Sap18 Histone deacetylase complex subunit SAP18, Mus musculus (entries 1 to 152 of 304)

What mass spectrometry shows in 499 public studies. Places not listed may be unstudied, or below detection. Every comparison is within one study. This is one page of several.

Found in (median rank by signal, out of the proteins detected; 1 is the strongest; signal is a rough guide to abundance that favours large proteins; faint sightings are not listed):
J774A.1 cells — #320 of 5900 (1 study)
pluripotent stem cells — #390 of 7000 (1 study)
hematopoietic progenitor cells — #480 of 6600 (1 study)
intestinal crypts — #380 of 4100 (1 study)
pancreatic cancer organoids — #500 of 5100 (1 study)
CGR8 cells — #560 of 6000 (1 study)
T cells — #570 of 6100 (3 studies, 270 to 680)
naive CD4+ T cells — #460 of 3800 (3 studies, 430 to 1400)
activated splenocytes — #530 of 5000 (1 study)
MEF cells — #550 of 5100 (1 study)
forearm bone — #660 of 6400 (1 study)
cerebral microvessels — #410 of 2300 (1 study)
spinal cord stem cell cultures — #600 of 4900 (1 study)
CD4+ T cells — #650 of 5900 (8 studies, middle half 600 to 990)
GT1-7 cells — #580 of 4200 (1 study)
BMA3.1A7 cells — #670 of 5500 (1 study)
femur — #720 of 6200 (1 study)
leukemia stem cells — #730 of 6100 (2 studies, 490 to 960)
hepatoma cells — #880 of 8600 (1 study)
Neuro-2a cells — #800 of 6900 (3 studies, 500 to 2200)
intestinal epithelial cells — #820 of 7300 (1 study)
pelvis — #760 of 6100 (1 study)
spleen B cells — #750 of 5900 (2 studies, 740 to 770)
mast cells — #800 of 6600 (1 study)
marginal zone B cells — #700 of 4900 (1 study)
splenic marginal zone B cells — #700 of 4900 (1 study)
CD8+ T cells — #820 of 6500 (13 studies, middle half 700 to 1300)
γδT17 cells — #800 of 6100 (1 study)
lymph node T cells — #880 of 7000 (1 study)
B cells — #830 of 6000 (3 studies, 460 to 3300)
E0771 cells — #860 of 6000 (1 study)
mIMCD-3 cells — #810 of 5100 (2 studies, 380 to 1200)
neocortex — #840 of 5100 (1 study)
LSK hematopoietic stem and progenitor cells — #460 of 1500 (1 study)
Paneth cells (Mus musculus with Salmonella enterica) — #800 of 4600 (1 study)
intestine — #1100 of 7600 (3 studies, 600 to 1300)
kidney medullary cells — #790 of 4200 (1 study)
forebrain excitatory neurons — #840 of 4700 (1 study)
RAW264.7 cells — #880 of 5100 (4 studies, 510 to 1500)
neural retina — #980 of 6200 (2 studies, 800 to 1200)
lineage-negative bone marrow cells — #800 of 4000 (1 study)
fibroblasts — #870 of 4800 (1 study)
spermatocytes — #1100 of 7000 (1 study)
dentate gyrus granule cell layer — #780 of 3700 (1 study)
spleen — #1100 of 7500 (9 studies, middle half 850 to 1500)
ovary — #1100 of 6900 (2 studies, 500 to 1600)
Paneth cells — #890 of 4600 (1 study)
intestinal organoids — #900 of 4600 (3 studies, 850 to 1400)
natural killer cells — #900 of 4600 (1 study)
naive CD8+ T cells — #910 of 4700 (2 studies, 420 to 1400)
embryonic stem cells — #940 of 4900 (22 studies, middle half 730 to 1600)
pancreatic epithelial cells — #990 of 5400 (1 study)
B16 cells — #1000 of 5600 (1 study)
Th17 cells — #930 of 4600 (2 studies, 350 to 1500)
muscle stem cells — #1100 of 5900 (2 studies, 1000 to 1100)
skin fibroblasts — #1000 of 5400 (1 study)
neural progenitor cells — #970 of 4600 (2 studies, 390 to 1500)
Th2 cells — #1200 of 7200 (1 study)
calvaria — #970 of 4600 (1 study)
stomach — #1300 of 8000 (2 studies, 1000 to 1600)
macrophages — #1100 of 5500 (2 studies, 670 to 1500)
AML cells — #1100 of 5600 (1 study)
orthotopic ovarian tumor — #460 of 930 (1 study)
astrocytes — #1200 of 6200 (1 study)
LLC cells — #1100 of 5500 (1 study)
Hoxb8 progenitor cells — #1100 of 4800 (1 study)
tenocytes — #1200 of 6200 (1 study)
primary myoblasts — #1000 of 4100 (1 study)
spinal cord neural stem cells — #1200 of 5400 (1 study)
IMG microglial cells — #1400 of 7700 (2 studies, 1300 to 1500)
neural stem cells — #950 of 3600 (4 studies, 720 to 1900)
round spermatids — #1200 of 6100 (2 studies, 800 to 1700)
spermatogonia — #1200 of 5900 (2 studies, 1200 to 1300)
hippocampal CA pyramidal cell layer — #1000 of 3800 (1 study)
BV-2 cells — #1300 of 6200 (3 studies, 810 to 1600)
Hoxb8-FL cells — #850 of 2600 (1 study)
Pfa1 embryonic fibroblasts — #740 of 1900 (1 study)
bone marrow — #1300 of 5700 (2 studies, 1200 to 1400)
cytotoxic T cells — #1400 of 6600 (5 studies, 1100 to 1600)
immortalized bone marrow-derived macrophages — #1100 of 4400 (5 studies, 540 to 2600)
gastruloids — #1200 of 5000 (1 study)
bEnd.3 cells — #1300 of 5300 (2 studies, 1100 to 1400)
pancreatic islets — #1300 of 5900 (3 studies, 980 to 2700)
sublingual gland — #1100 of 3900 (1 study)
mammary tumor cells — #960 of 2800 (2 studies, 430 to 1500)
colon epithelium (Mus musculus with Citrobacter rodentium) — #1500 of 6300 (1 study)
retina — #1200 of 4500 (11 studies, middle half 880 to 1600)
primary neurons — #1800 of 9200 (1 study)
Hepa 1-6 cells — #1400 of 6100 (2 studies, 450 to 2400)
gonadal white adipocytes — #1600 of 7600 (1 study)
granulosa cells — #1100 of 3200 (1 study)
thymus — #1700 of 7900 (2 studies, 1600 to 1800)
Ba/F3 cells — #1300 of 4900 (3 studies, 1200 to 1500)
bone marrow monocytes — #1200 of 4100 (1 study)
cardiac outflow tract — #1500 of 6200 (1 study)
LM3 cells — #1500 of 5800 (1 study)
cortical neurons — #1400 of 5200 (8 studies, middle half 1200 to 1700)
spinal cord macrophages — #1800 of 8400 (1 study)
hepatocytes — #1400 of 4900 (4 studies, 950 to 3300)
RIL-175 cells — #870 of 1900 (1 study)
testis — #1500 of 5500 (6 studies, 560 to 2700)
C2C12 myotubes — #1200 of 3800 (3 studies, 1100 to 2500)
T-cell blasts — #1300 of 4100 (1 study)
gastric epithelial cells — #1300 of 4400 (1 study)
head — #1600 of 5800 (1 study)
lung tumor — #1400 of 5000 (2 studies, 1000 to 1900)
Hoxb8-derived neutrophils — #1300 of 3900 (1 study)
cortical neurons (Mus musculus with West Nile virus) — #1400 of 4800 (1 study)
bone marrow pro/pre-B cells — #1300 of 4200 (1 study)
microglia — #1600 of 6100 (8 studies, middle half 1000 to 2000)
cortical GFP-negative cells — #1300 of 3900 (2 studies, 1200 to 1400)
splenic red pulp macrophages — #1700 of 6400 (1 study)
NIH-3T3 cells — #1400 of 4600 (6 studies, 960 to 1600)
peritoneal exudate cells — #1500 of 4700 (1 study)
activated B cells — #1900 of 7800 (2 studies, 1300 to 2400)
thoracic aorta — #1900 of 7900 (1 study)
embryonic fibroblasts — #1500 of 5000 (21 studies, middle half 1200 to 1900)
cerebellum — #1700 of 6300 (6 studies, 810 to 2400)
paw skin — #1800 of 6900 (2 studies, 530 to 3100)
glomerulus — #1400 of 4100 (4 studies, 610 to 1700)
cultured microglia — #1800 of 7000 (1 study)
submandibular gland — #1400 of 3900 (1 study)
AML12 cells — #1400 of 4100 (3 studies, 1300 to 1400)
forepaw — #1300 of 3500 (1 study)
induced regulatory T cells — #1400 of 3800 (1 study)
synovial fluid — #1000 of 2000 (1 study)
small intestine epithelium — #1500 of 4200 (2 studies, 870 to 2100)
cardiac endothelial cells — #1100 of 2100 (1 study)
Y1 cells — #1300 of 3400 (1 study)
bone marrow-derived macrophages — #1900 of 6100 (9 studies, middle half 1400 to 2100)
bone marrow-derived dendritic cells (Mus musculus with Murine coronavirus) — #1200 of 2600 (1 study)
pre-B cells — #1300 of 3100 (1 study)
cortical cultures — #1200 of 2700 (2 studies, 410 to 2000)
forebrain — #2100 of 7600 (1 study)
oocytes — #1700 of 4700 (2 studies, 1400 to 1900)
skeletal muscle — #2100 of 7500 (2 studies, 960 to 3200)
MutuDC cells — #1900 of 6400 (1 study)
lung — #1900 of 5700 (13 studies, middle half 1200 to 2300)
colon — #1700 of 4800 (7 studies, 1200 to 2000)
preCFU-E bone marrow progenitors — #1600 of 4400 (1 study)
renal proximal tubule cells — #1100 of 2000 (1 study)
small cell lung cancer cells — #1900 of 5700 (1 study)
lung neutrophils — #1600 of 4000 (2 studies, 770 to 2400)
preMegE bone marrow progenitors — #1700 of 4200 (1 study)
peritoneal mast cells — #1800 of 4700 (1 study)
activated CD4+ T cells — #1800 of 4600 (2 studies, 1400 to 2100)
olfactory bulb — #1900 of 5200 (2 studies, 1300 to 2400)
iKras PDAC cells — #1900 of 5100 (1 study)
ileum — #2000 of 6100 (1 study)
thalamus — #2500 of 8800 (1 study)
liver-recruited macrophages — #1800 of 4600 (1 study)
prefrontal cortex — #2000 of 5600 (4 studies, 1500 to 2800)